Elongation factor family protein (EMB2785), Arabidopsis thaliana [F4IPW4]

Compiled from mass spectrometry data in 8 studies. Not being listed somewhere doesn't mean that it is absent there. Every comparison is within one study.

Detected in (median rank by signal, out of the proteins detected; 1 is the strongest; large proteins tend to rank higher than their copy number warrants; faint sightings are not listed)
- mature pollen	no. 1600 of 3700 (1 study)
- seedling	no. 2200 of 5800 (3 studies, 1200 to 4000)
- seed	no. 4500 of 7800 (1 study)
- whole plant	no. 6000 of 10000 (1 study)

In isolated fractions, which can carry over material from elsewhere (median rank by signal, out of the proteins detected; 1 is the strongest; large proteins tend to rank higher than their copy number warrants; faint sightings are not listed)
- cell suspension culture, soluble fraction	no. 1700 of 6000 (1 study)

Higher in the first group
- imbibed (48 h) vs freshly harvested seeds, polysomal fraction — seeds of Arabidopsis thaliana accession Col-0 — 4.6-fold (n=3)

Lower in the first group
- Cvi-0 vs Col-0, imbibed seeds, monosomal fraction — seeds of Arabidopsis thaliana accession Cvi-0 vs seeds of Arabidopsis thaliana accession Col-0 — 4.2-fold (n=3)
- Cvi-0 vs Col-0, imbibed seeds, polysomal fraction — seeds of Arabidopsis thaliana accession Cvi-0 vs seeds of Arabidopsis thaliana accession Col-0 — 2.4-fold (n=3)